Truncated versus full-length Taf2 anti-FLAG purifications from Saccharomyces cerevisiae

Taf2, a subunit of the general transcription factor TFIID, anchors Taf14 to the complex through binding sites in its C-terminal tail. Flag-tagged full-length Taf2 and a version truncated after residue 1261 were each immunoprecipitated from exponentially growing yeast, and their co-purifying proteins were compared by label-free mass spectrometry. The comparison asks which interactions depend on the Taf2 C-terminus.

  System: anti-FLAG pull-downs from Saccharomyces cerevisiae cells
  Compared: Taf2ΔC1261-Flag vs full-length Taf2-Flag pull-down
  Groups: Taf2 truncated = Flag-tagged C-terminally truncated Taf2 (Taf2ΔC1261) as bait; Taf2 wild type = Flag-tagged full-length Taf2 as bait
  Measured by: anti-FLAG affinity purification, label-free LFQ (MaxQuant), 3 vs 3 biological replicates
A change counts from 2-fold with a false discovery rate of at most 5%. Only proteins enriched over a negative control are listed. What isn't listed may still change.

Of 1055 proteins tested, none was higher and 1 lower in “Taf2 truncated” than in “Taf2 wild type”.

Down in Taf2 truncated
TAF14 (Transcription initiation factor TFIID subunit 14): 1500x.

Taf14 is the protein that clearly differs, falling to near or below detection with the truncated bait, while the other TFIID subunits show no significant change between the two forms. This points to the Taf2 C-terminus being required for Taf14 association rather than for overall TFIID assembly.